## actin-related protein 2/3 complex subunit 2 (NP_001177168.1), Sus scrofa

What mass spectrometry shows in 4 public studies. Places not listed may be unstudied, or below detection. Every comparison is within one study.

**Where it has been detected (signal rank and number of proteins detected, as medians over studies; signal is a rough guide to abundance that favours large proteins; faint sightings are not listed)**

- muscle satellite cells; rank 390 of 2700 (1 study)
- skeletal muscle; rank 560 of 2100 (1 study)
- maxillary alveolar bone; rank 260 of 430 (1 study)
- mandibular alveolar bone; rank 260 of 400 (1 study)
- skeletal muscle (thigh); rank 950 of 1700 (1 study)
- heart; rank 950 of 1700 (1 study)
- skeletal muscle (upper arm); rank 1100 of 1600 (1 study)